erbb2 (Receptor protein-tyrosine kinase) in Danio rerio

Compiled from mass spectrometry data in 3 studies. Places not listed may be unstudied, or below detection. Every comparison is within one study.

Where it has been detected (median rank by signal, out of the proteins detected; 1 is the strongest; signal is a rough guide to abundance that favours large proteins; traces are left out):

- gastrointestinal tract	#1200 of 1700 (1 study)
- PAC2 cells	#3900 of 6400 (1 study)
- liver	#3600 of 5200 (1 study)